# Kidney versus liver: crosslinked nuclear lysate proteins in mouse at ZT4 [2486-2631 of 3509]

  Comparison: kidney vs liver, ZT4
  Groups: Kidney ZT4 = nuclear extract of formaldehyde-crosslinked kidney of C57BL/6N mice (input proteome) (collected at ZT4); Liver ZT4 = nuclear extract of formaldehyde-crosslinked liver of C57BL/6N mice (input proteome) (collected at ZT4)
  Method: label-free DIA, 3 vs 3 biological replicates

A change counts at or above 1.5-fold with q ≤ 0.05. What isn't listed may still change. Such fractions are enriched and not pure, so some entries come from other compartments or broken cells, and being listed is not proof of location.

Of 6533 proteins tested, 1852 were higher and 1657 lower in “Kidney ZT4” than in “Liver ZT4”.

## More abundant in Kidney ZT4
Iscu [Q9D7P6]: 2-fold; Phldb1 [Q6PDH0]: 2-fold; Cmtm6 [Q9CZ69]: 2-fold; Rufy3 [Q9D394]: 2-fold; Necap1 [Q9CR95]: 2-fold; Jchain [P01592]: 2-fold; Alkbh3 [Q8K1E6]: 2-fold; Vnn1 [Q9Z0K8]: 2-fold; Hycc2 [Q8C729]: 2-fold; Fibp [Q9JI19]: 2-fold.
Med9 [Q8VCS6]: 2-fold; Mrps12 [O35680]: 2-fold; Gpc4 [P51655]: 2-fold; Nectin2 [P32507]: 2-fold; Wdr37 [Q8CBE3]: 2-fold; Eif4e3 [Q9DBB5]: 2-fold; Ppp1r7 [Q3UM45]: 2-fold; Nr2f2 [P43135]: 2-fold; Ostf1 [Q62422]: 2-fold; Arf3/Arf1 [P61205]: 2-fold.
Htt [P42859]: 2-fold; Clip2 [Q9Z0H8]: 2-fold; Ptges3 [Q9R0Q7]: 2-fold; Smug1 [Q6P5C5]: 2-fold; Ist1 [Q9CX00]: 2-fold; Commd3 [Q63829]: 2-fold; Gnaq [P21279]: 2-fold; Coa7 [Q921H9]: 2-fold; Rnpep [Q8VCT3]: 2-fold; Spag7 [Q7TNE3]: 2-fold.
Rnf11 [Q9QYK7]: 2-fold; Mrpl58 [Q8R035]: 2-fold; Oga [Q9EQQ9]: 2-fold; Rabl6 [Q5U3K5]: 2-fold; Msra [Q9D6Y7]: 2-fold; Ogdh [Q60597]: 2-fold; Trim47 [Q8C0E3]: 2-fold; Sav1 [Q8VEB2]: 2-fold; Mycbp [Q9EQS3]: 2-fold; Stam2 [O88811]: 2-fold.
Idh2 [P54071]: 2-fold; Klc4 [Q9DBS5]: 2-fold; Inpp5f [Q8CDA1]: 2-fold; Twf2 [Q9Z0P5]: 2-fold; Rap1gds1 [E9Q912]: 2-fold; Tha1 [Q6XPS7]: 2-fold; Cr1l [Q64735]: 2-fold; Afg1l [Q3V384]: 2-fold; Xylb [Q3TNA1]: 2-fold; Mrps25 [Q9D125]: 2-fold.
Capn2 [O08529]: 2-fold; Ube2l3 [P68037]: 2-fold; Rhoa [Q9QUI0]: 2-fold; Erbin [Q80TH2]: 2-fold; Sdf2 [Q9DCT5]: 2-fold; Lgalsl [Q8VED9]: 1.9-fold; Stk24 [Q99KH8]: 1.9-fold; Tgfbi [P82198]: 1.9-fold; Sf3b5 [Q923D4]: 1.9-fold; Tanc1 [Q0VGY8]: 1.9-fold.
Col14a1 [Q80X19]: 1.9-fold; Hspa12b [Q9CZJ2]: 1.9-fold; Nucb1 [Q02819]: 1.9-fold; Wdr20 [Q3UWE6]: 1.9-fold; Tmed9 [Q99KF1]: 1.9-fold; Vps37a [Q8CHS8]: 1.9-fold; Nectin1 [Q9JKF6]: 1.9-fold; Apoh [Q01339]: 1.9-fold; Psmd10 [Q9Z2X2]: 1.9-fold; Npepps [Q11011]: 1.9-fold.
Mapk3 [Q63844]: 1.9-fold; Parvb [Q9ES46]: 1.9-fold; Arl8b [Q9CQW2]: 1.9-fold.

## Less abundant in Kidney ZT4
Bcs1l [Q9CZP5]: 1.9-fold; Tppp [Q7TQD2]: 1.9-fold; Zfyve26 [Q5DU37]: 1.9-fold; Gm42715 [A0A087WNL7]: 1.9-fold; Ate1 [Q9Z2A5]: 1.9-fold; Skic2 [Q6NZR5]: 1.9-fold; Klf13 [Q9JJZ6]: 1.9-fold; Gldc [Q91W43]: 1.9-fold; Msh2 [P43247]: 1.9-fold; Mepce [Q8K3A9]: 1.9-fold; Got2 [P05202]: 1.9-fold; Ganab [Q8BHN3]: 1.9-fold; Topors [Q80Z37]: 1.9-fold; Pstpip2 [Q99M15]: 1.9-fold; Rpl27 [P61358]: 1.9-fold; Edc4 [Q3UJB9]: 1.9-fold; Cct4 [P80315]: 1.9-fold; Hexim2 [Q3TVI4]: 1.9-fold; Supt5h [O55201]: 1.9-fold; Smc1a [Q9CU62]: 1.9-fold; Actr8 [Q8R2S9]: 1.9-fold.
Afg2a [Q3UMC0]: 1.9-fold; Dusp12 [Q9D0T2]: 1.9-fold; Daam1 [Q8BPM0]: 1.9-fold; Baiap2l1 [Q9DBJ3]: 1.9-fold; Pard3 [Q99NH2]: 1.9-fold; Nolc1 [E9Q5C9]: 1.9-fold; Bet1 [O35623]: 1.9-fold; Fech [P22315]: 1.9-fold; Hacd2 [Q9D3B1]: 1.9-fold; Rbm15b [Q6PHZ5]: 1.9-fold; Nup155 [Q99P88]: 1.9-fold; Comt [O88587]: 1.9-fold; Cyp2j9 [Q924D1]: 1.9-fold; Trrap [Q80YV3]: 1.9-fold; Dhrs3 [O88876]: 1.9-fold; Mlycd [Q99J39]: 1.9-fold; Itpr2 [Q9Z329]: 1.9-fold; Ruvbl1 [P60122]: 1.9-fold; Sumo1 [P63166]: 1.9-fold; Sos1 [Q62245]: 1.9-fold; Hsd17b8 [P50171]: 1.9-fold.
Psmc2 [P46471]: 1.9-fold; Ptgr3 [Q8BGC4]: 1.9-fold; Srrm2 [Q8BTI8]: 1.9-fold; Ctr9 [Q62018]: 1.9-fold; Dpf3 [P58269]: 1.9-fold; Cmtr1 [Q9DBC3]: 1.9-fold; Trappc13 [Q3TIR1]: 1.9-fold; Notch1 [Q01705]: 1.9-fold; IntS13 [Q8QZV7]: 1.9-fold; Eef2 [P58252]: 1.9-fold; Eefsec [Q9JHW4]: 1.9-fold; Man1a1 [P45700]: 1.9-fold; Phf2 [Q9WTU0]: 1.9-fold; Spart [Q8R1X6]: 1.8-fold; Usp40 [Q8BWR4]: 1.8-fold; Vac14 [Q80WQ2]: 1.8-fold; Pcmtd2 [Q8BHD8]: 1.8-fold; Ltf [P08071]: 1.8-fold; Tmem11 [Q8BK08]: 1.8-fold; Cwf19l2 [Q8BG79]: 1.8-fold; Sphk2 [Q9JIA7]: 1.8-fold.
Utp14a [Q640M1]: 1.8-fold; Aimp2 [Q8R010]: 1.8-fold; Prpf19 [Q99KP6]: 1.8-fold; Upf2 [A2AT37]: 1.8-fold; Optn [Q8K3K8]: 1.8-fold; Eef1b [O70251]: 1.8-fold; Trabd [Q99JY4]: 1.8-fold; Arhgap23 [Q69ZH9]: 1.8-fold; Kpna1 [Q60960]: 1.8-fold; Tkfc [Q8VC30]: 1.8-fold.